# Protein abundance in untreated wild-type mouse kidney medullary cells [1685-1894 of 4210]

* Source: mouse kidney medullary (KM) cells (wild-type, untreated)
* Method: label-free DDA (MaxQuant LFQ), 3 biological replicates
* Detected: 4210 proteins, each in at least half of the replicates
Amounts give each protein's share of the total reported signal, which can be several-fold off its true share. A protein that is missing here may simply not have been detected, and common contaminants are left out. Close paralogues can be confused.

Small glutamine-rich tetratricopeptide repeat-containing protein alpha (Sgta) [Q8BJU0]: 67 ppm; Small ribosomal subunit protein mS34 (Mrps34) [Q9JIK9]: 67 ppm; Ankyrin repeat domain-containing protein 17 (Ankrd17) [Q99NH0]: 66 ppm; Condensin complex subunit 2 (Ncaph) [Q8C156]: 66 ppm; ATP-dependent 6-phosphofructokinase, liver type (Pfkl) [P12382]: 66 ppm; Tyrosine-protein phosphatase non-receptor type 12 (Ptpn12) [P35831]: 66 ppm; NADH dehydrogenase [ubiquinone] 1 alpha subcomplex subunit 12 (Ndufa12) [Q7TMF3]: 66 ppm; NADH dehydrogenase [ubiquinone] 1 alpha subcomplex subunit 9, mitochondrial (Ndufa9) [Q9DC69]: 66 ppm; Pre-rRNA-processing protein TSR1 homolog (Tsr1) [Q5SWD9]: 66 ppm; Actin filament-associated protein 1 (Afap1) [Q80YS6]: 66 ppm; E3 ubiquitin-protein ligase TRIM33 (Trim33) [Q99PP7]: 66 ppm; Isopentenyl-diphosphate Delta-isomerase 1 (Idi1) [G3XA48]: 66 ppm; Reticulocalbin-2 (Rcn2) [Q8BP92]: 66 ppm.
cAMP-dependent protein kinase catalytic subunit alpha (Prkaca) [P05132]: 65 ppm; Nuclear inhibitor of protein phosphatase 1 (Ppp1r8) [Q8R3G1]: 65 ppm; N-acylneuraminate cytidylyltransferase (Cmas) [Q99KK2]: 65 ppm; ERO1-like protein alpha (Ero1a) [Q8R180]: 65 ppm; NADH dehydrogenase [ubiquinone] iron-sulfur protein 8, mitochondrial (Ndufs8) [Q8K3J1]: 65 ppm; NEDD8-conjugating enzyme Ubc12 (Ube2m) [P61082]: 65 ppm; Parafibromin (Cdc73) [Q8JZM7]: 65 ppm; Tyrosine--tRNA ligase, mitochondrial (Yars2) [Q8BYL4]: 64 ppm; Ras and Rab interactor 1 (Rin1) [Q921Q7]: 64 ppm; Nucleolysin TIAR (Tial1) [Q921W2]: 64 ppm; Endoplasmic reticulum aminopeptidase 1 (Erap1) [Q9EQH2]: 64 ppm; Large ribosomal subunit protein mL43 (Mrpl43) [Q99N89]: 64 ppm; NADH:ubiquinone oxidoreductase core subunit V3 (Ndufv3) [Q3U422]: 64 ppm.
Nuclear ubiquitous casein and cyclin-dependent kinase substrate 1 (Nucks1) [Q80XU3]: 64 ppm; Pre-mRNA-splicing factor CWC22 homolog (Cwc22) [Q8C5N3]: 64 ppm; Exosome complex component RRP43 (Exosc8) [Q9D753]: 64 ppm; Prefoldin subunit 1 (Pfdn1) [Q9CWM4]: 64 ppm; Replication protein A 32 kDa subunit (Rpa2) [Q62193]: 64 ppm; Inosine triphosphate pyrophosphatase (Itpa) [Q9D892]: 64 ppm; Exosome complex exonuclease RRP44 (Dis3) [Q9CSH3]: 64 ppm; Double-stranded RNA-binding protein Staufen homolog 1 (Stau1) [Q9Z108]: 64 ppm; Rho GTPase-activating protein 10 (Arhgap10) [Q6Y5D8]: 64 ppm; Mini-chromosome maintenance complex-binding protein (Mcmbp) [Q8R3C0]: 63 ppm; Protein LSM14 homolog A (Lsm14a) [Q8K2F8]: 63 ppm; Protein AATF (Aatf) [Q9JKX4]: 63 ppm; Small ribosomal subunit protein mS40 (Mrps18b) [Q99N84]: 63 ppm.
Dual E2 ubiquitin-conjugating enzyme/E3 ubiquitin-protein ligase BIRC6 (Birc6) [O88738]: 63 ppm; Mitotic interactor and substrate of PLK1 (Misp) [Q9D279]: 63 ppm; Mitochondrial inner membrane m-AAA protease component AFG3L2 (Afg3l2) [Q8JZQ2]: 63 ppm; Ubiquitin carboxyl-terminal hydrolase 39 (Usp39) [Q3TIX9]: 63 ppm; Heterogeneous nuclear ribonucleoprotein H3 (Hnrnph3) [D3YWT1]: 63 ppm; Nicotinamide phosphoribosyltransferase (Nampt) [Q99KQ4]: 63 ppm; Alpha-taxilin (Txlna) [Q6PAM1]: 63 ppm; Propionyl-CoA carboxylase alpha chain, mitochondrial (Pcca) [Q91ZA3]: 63 ppm; Coxsackievirus and adenovirus receptor homolog (Cxadr) [P97792]: 63 ppm; Cytochrome c oxidase subunit 7C, mitochondrial (Cox7c) [P17665]: 63 ppm; Methylcrotonoyl-CoA carboxylase subunit alpha, mitochondrial (Mccc1) [Q99MR8]: 63 ppm; Ribosome biogenesis protein NSA2 homolog (Nsa2) [Q9CR47]: 63 ppm; Thyroid receptor-interacting protein 6 (Trip6) [Q9Z1Y4]: 62 ppm.
Cytoplasmic dynein 1 intermediate chain 2 (Dync1i2) [O88487]: 62 ppm; 5'-AMP-activated protein kinase catalytic subunit alpha-1 (Prkaa1) [Q5EG47]: 62 ppm; Adenosine 5'-monophosphoramidase HINT2 (Hint2) [Q9D0S9]: 62 ppm; Uncharacterized protein C11orf98 homolog (Q9D937): 62 ppm; Caveolae-associated protein 2 (Cavin2) [Q63918]: 62 ppm; Growth factor receptor-bound protein 2 (Grb2) [Q60631]: 62 ppm; Bromodomain-containing protein 4 (Brd4) [Q9ESU6]: 62 ppm; Kinesin-like protein KIF23 (Kif23) [E9Q5G3]: 62 ppm; Muscleblind-like protein 1 (Mbnl1) [Q9JKP5]: 62 ppm; Dephospho-CoA kinase domain-containing protein (Dcakd) [Q8BHC4]: 62 ppm; Structural maintenance of chromosomes protein 5 (Smc5) [Q8CG46]: 62 ppm; Coactosin-like protein (Cotl1) [Q9CQI6]: 62 ppm; Protein bicaudal D homolog 2 (Bicd2) [Q921C5]: 62 ppm.
SWI/SNF-related matrix-associated actin-dependent regulator of chromatin subfamily D member 2 (Smarcd2) [Q99JR8]: 62 ppm; Elongator complex protein 1 (Elp1) [Q7TT37]: 62 ppm; Nucleobindin-2 (Nucb2) [P81117]: 62 ppm; Lysophosphatidic acid phosphatase type 6 (Acp6) [Q8BP40]: 62 ppm; Putative helicase MOV-10 (Mov10) [P23249]: 61 ppm; DNA-directed RNA polymerase II subunit RPB7 (Polr2g) [P62488]: 61 ppm; Activated RNA polymerase II transcriptional coactivator p15 (Sub1) [P11031]: 61 ppm; Probable E3 ubiquitin-protein ligase IRF2BPL (Irf2bpl) [Q8K3X4]: 61 ppm; E3 ubiquitin-protein ligase BRE1A (Rnf20) [Q5DTM8]: 61 ppm; Ubiquitin-like protein 4A (Ubl4a) [P21126]: 61 ppm; Unconventional myosin-Id (Myo1d) [Q5SYD0]: 61 ppm; Small ribosomal subunit protein mS31 (Mrps31) [Q61733]: 61 ppm; Peptidyl-prolyl cis-trans isomerase FKBP9 (Fkbp9) [Q9Z247]: 61 ppm.
Dihydropteridine reductase (Qdpr) [Q8BVI4]: 61 ppm; AH receptor-interacting protein (Aip) [O08915]: 61 ppm; Rho-associated protein kinase 2 (Rock2) [P70336]: 61 ppm; Thrombospondin-1 (Thbs1) [P35441]: 61 ppm; Calmin (Clmn) [Q8C5W0]: 61 ppm; Scaffold attachment factor B2 (Safb2) [Q80YR5]: 61 ppm; Protein MEMO1 (Memo1) [Q91VH6]: 61 ppm; E3 ubiquitin-protein ligase UHRF1 (Uhrf1) [Q8VDF2]: 61 ppm; Dehydrogenase/reductase SDR family member 4 (Dhrs4) [Q99LB2]: 61 ppm; Amidophosphoribosyltransferase (Ppat) [Q8CIH9]: 60 ppm; Extended synaptotagmin-2 (Esyt2) [Q3TZZ7]: 60 ppm; U3 small nucleolar RNA-associated protein 14 homolog A (Utp14a) [Q640M1]: 60 ppm; Pre-mRNA-splicing factor ISY1 homolog (Isy1) [Q69ZQ2]: 60 ppm.
NADH dehydrogenase [ubiquinone] iron-sulfur protein 5 (Ndufs5) [Q99LY9]: 60 ppm; Large ribosomal subunit protein uL3m (Mrpl3) [Q99N95]: 60 ppm; Beta-2-microglobulin (B2m) [P01887]: 60 ppm; Nuclear factor NF-kappa-B p105 subunit (Nfkb1) [P25799]: 60 ppm; Lysine-rich nucleolar protein 1 (Knop1) [Q9Z2Q2]: 60 ppm; TRIO and F-actin-binding protein (Triobp) [Q99KW3]: 60 ppm; Tumor-associated calcium signal transducer 2 (Tacstd2) [Q8BGV3]: 60 ppm; E3 ubiquitin-protein ligase UBR4 (Ubr4) [A2AN08]: 60 ppm; Nucleolar protein 8 (Nol8) [Q3UHX0]: 60 ppm; E3 ubiquitin-protein ligase UBR5 (Ubr5) [Q80TP3]: 60 ppm; Cadherin-1 (Cdh1) [P09803]: 59 ppm; Signal transducing adapter molecule 2 (Stam2) [O88811]: 59 ppm; Crooked neck-like protein 1 (Crnkl1) [P63154]: 59 ppm.
Cleavage stimulation factor subunit 3 (Cstf3) [Q99LI7]: 59 ppm; Myosin light chain kinase, smooth muscle (Mylk) [B1B1A8]: 59 ppm; Cytosolic purine 5'-nucleotidase (Nt5c2) [Q3V1L4]: 59 ppm; NIF3-like protein 1 (Nif3l1) [Q9EQ80]: 59 ppm; Exocyst complex component 1 (Exoc1) [Q8R3S6]: 59 ppm; YTH domain-containing family protein 2 (Ythdf2) [Q91YT7]: 59 ppm; ATPase family AAA domain-containing protein 3A (Atad3a) [Q925I1]: 59 ppm; Ferrochelatase, mitochondrial (Fech) [P22315]: 59 ppm; PSME3-interacting protein (Psme3ip1) [Q91WE2]: 59 ppm; Quinone oxidoreductase (Cryz) [P47199]: 59 ppm; NADH dehydrogenase [ubiquinone] 1 beta subcomplex subunit 10 (Ndufb10) [Q9DCS9]: 59 ppm; Ubiquitin carboxyl-terminal hydrolase 4 (Usp4) [P35123]: 59 ppm; Zinc finger CCCH domain-containing protein 4 (Zc3h4) [Q6ZPZ3]: 59 ppm.
Survival of motor neuron-related-splicing factor 30 (Smndc1) [Q8BGT7]: 59 ppm; DNA-directed RNA polymerase I subunit RPA1 (Polr1a) [O35134]: 59 ppm; V-type proton ATPase subunit H (Atp6v1h) [Q8BVE3]: 59 ppm; Osteoclast-stimulating factor 1 (Ostf1) [Q62422]: 59 ppm; ADP-ribosylation factor 6 (Arf6) [P62331]: 59 ppm; m7GpppX diphosphatase (Dcps) [Q9DAR7]: 58 ppm; Ribosomal biogenesis protein LAS1L (Las1l) [A2BE28]: 58 ppm; Small ribosomal subunit protein bS16m (Mrps16) [Q9CPX7]: 58 ppm; Prefoldin subunit 3 (Vbp1) [P61759]: 58 ppm; Biorientation of chromosomes in cell division protein 1-like 1 (Bod1l) [E9Q6J5]: 58 ppm; Thymidylate synthase (Tyms) [P07607]: 58 ppm; Ubiquitin carboxyl-terminal hydrolase isozyme L3 (Uchl3) [Q9JKB1]: 58 ppm; Paxillin (Pxn) [Q8VI36]: 58 ppm.
Protein kinase C alpha type (Prkca) [P20444]: 58 ppm; 3'(2'),5'-bisphosphate nucleotidase 1 (Bpnt1) [Q9Z0S1]: 58 ppm; Cullin-3 (Cul3) [Q9JLV5]: 58 ppm; FERM, ARHGEF and pleckstrin domain-containing protein 1 (Farp1) [F8VPU2]: 58 ppm; Tubulin-specific chaperone A (Tbca) [P48428]: 58 ppm; Craniofacial development protein 1 (Cfdp1) [O88271]: 58 ppm; Large ribosomal subunit protein uL22m (Mrpl22) [Q8BU88]: 58 ppm; THO complex subunit 2 (Thoc2) [B1AZI6]: 58 ppm; Centromere/kinetochore protein zw10 homolog (Zw10) [O54692]: 58 ppm; Neudesin (Nenf) [Q9CQ45]: 58 ppm; Small ribosomal subunit protein uS9m (Mrps9) [Q9D7N3]: 58 ppm; RNA-binding motif, single-stranded-interacting protein 1 (Rbms1) [Q91W59]: 57 ppm; U6 snRNA-associated Sm-like protein LSm3 (Lsm3) [P62311]: 57 ppm.
BolA-like protein 1 (Bola1) [Q9D8S9]: 57 ppm; Importin-4 (Ipo4) [Q8VI75]: 57 ppm; Apolipoprotein B receptor (Apobr) [Q8VBT6]: 57 ppm; Large ribosomal subunit protein mL38 (Mrpl38) [Q8K2M0]: 57 ppm; Transcriptional repressor p66 alpha (Gatad2a) [Q8CHY6]: 57 ppm; RNA polymerase II-associated factor 1 homolog (Paf1) [Q8K2T8]: 57 ppm; Lysosomal acid glucosylceramidase (Gba1) [P17439]: 57 ppm; Tubulointerstitial nephritis antigen-like (Tinagl1) [Q99JR5]: 57 ppm; DNA-directed RNA polymerases I and III subunit RPAC1 (Polr1c) [P52432]: 57 ppm; Cysteine and histidine-rich domain-containing protein 1 (Chordc1) [Q9D1P4]: 57 ppm; Histidine--tRNA ligase, mitochondrial (Hars2) [Q99KK9]: 57 ppm; Anaphase-promoting complex subunit 1 (Anapc1) [P53995]: 57 ppm; 26S proteasome non-ATPase regulatory subunit 9 (Psmd9) [Q9CR00]: 57 ppm.
Band 4.1-like protein 1 (Epb41l1) [Q9Z2H5]: 57 ppm; Small ribosomal subunit protein uS5m (Mrps5) [Q99N87]: 57 ppm; BUB3-interacting and GLEBS motif-containing protein ZNF207 (Znf207) [Q9JMD0]: 57 ppm; E3 ubiquitin-protein ligase TRIM47 (Trim47) [Q8C0E3]: 57 ppm; Prenylcysteine oxidase 1 (Pcyox1) [Q9CQF9]: 57 ppm; Serine/threonine-protein phosphatase 2A 55 kDa regulatory subunit B alpha isoform (Ppp2r2a) [Q6P1F6]: 57 ppm; WASH complex subunit 2 (Washc2) [Q6PGL7]: 57 ppm; Protein Dr1 (Dr1) [Q91WV0]: 56 ppm; Neuroguidin (Ngdn) [Q9DB96]: 56 ppm; ATP synthase F(0) complex subunit 8 (Mtatp8) [P03930]: 56 ppm; Cytoplasmic FMR1-interacting protein 1 (Cyfip1) [Q7TMB8]: 56 ppm; Signal recognition particle 9 kDa protein (Srp9) [P49962]: 56 ppm; Something about silencing protein 10 (Utp3) [Q9JI13]: 56 ppm.
Flotillin-1 (Flot1) [O08917]: 56 ppm; Serine/arginine repetitive matrix protein 1 (Srrm1) [Q52KI8]: 56 ppm; Death-inducer obliterator 1 (Dido1) [Q8C9B9]: 56 ppm; Taperin (Tprn) [A2AI08]: 56 ppm; Transcription factor BTF3 homolog 4 (Btf3l4) [Q9CQH7]: 56 ppm; G1/S-specific cyclin-D1 (Ccnd1) [P25322]: 56 ppm; ADP-ribosylation factor GTPase-activating protein 1 (Arfgap1) [Q9EPJ9]: 56 ppm; RNA polymerase II-associated protein 3 (Rpap3) [Q9D706]: 55 ppm; ATP-binding cassette sub-family F member 1 (Abcf1) [Q6P542]: 55 ppm; Ras-related protein Rab-18 (Rab18) [P35293]: 55 ppm; RNA binding motif protein 6 (Rbm6) [S4R1W5]: 55 ppm; Integrin alpha-V (Itgav) [P43406]: 55 ppm; E3 UFM1-protein ligase 1 (Ufl1) [Q8CCJ3]: 55 ppm.
GDH/6PGL endoplasmic bifunctional protein (H6pd) [Q8CFX1]: 55 ppm; Heterochromatin protein 1-binding protein 3 (Hp1bp3) [Q3TEA8]: 55 ppm; Aurora kinase B (Aurkb) [O70126]: 55 ppm; Nuclear factor 1 B-type (Nfib) [P97863]: 55 ppm; NHL repeat-containing protein 2 (Nhlrc2) [Q8BZW8]: 55 ppm; Kinesin-like protein KIF2A (Kif2a) [P28740]: 54 ppm; Lysosome-associated membrane glycoprotein 2 (Lamp2) [P17047]: 54 ppm; Transcription factor A, mitochondrial (Tfam) [P40630]: 54 ppm; SR-related and CTD-associated factor 8 (Scaf8) [Q6DID3]: 54 ppm; Glutamate--cysteine ligase regulatory subunit (Gclm) [O09172]: 54 ppm; Endophilin-A2 (Sh3gl1) [Q62419]: 54 ppm; Exosome complex component RRP45 (Exosc9) [Q9JHI7]: 54 ppm; ATPase WRNIP1 (Wrnip1) [Q91XU0]: 54 ppm.
Mitogen-activated protein kinase 3 (Mapk3) [Q63844]: 54 ppm; Small COPII coat GTPase SAR1A (Sar1a) [P36536]: 54 ppm; Methionine aminopeptidase 2 (Metap2) [O08663]: 54 ppm; E3 ubiquitin-protein ligase BRE1B (Rnf40) [Q3U319]: 54 ppm; RNA-binding protein PNO1 (Pno1) [Q9CPS7]: 54 ppm; Set1/Ash2 histone methyltransferase complex subunit ASH2 (Ash2l) [Q91X20]: 54 ppm; NudC domain-containing protein 1 (Nudcd1) [Q6PIP5]: 54 ppm; Cyclin-dependent kinase 5 (Cdk5) [P49615]: 54 ppm; GTPase NRas (Nras) [P08556]: 54 ppm; Glutaryl-CoA dehydrogenase, mitochondrial (Gcdh) [Q60759]: 54 ppm; Myosin, light chain 12A, regulatory, non-sarcomeric (Myl12a) [Q6ZWQ9]: 54 ppm; Ubiquitin carboxyl-terminal hydrolase 48 (Usp48) [Q3V0C5]: 54 ppm; Leucine-rich repeat-containing protein 47 (Lrrc47) [Q505F5]: 54 ppm.
Mitochondrial import receptor subunit TOM22 homolog (Tomm22) [Q9CPQ3]: 54 ppm; Anaphase-promoting complex subunit 7 (Anapc7) [Q9WVM3]: 54 ppm.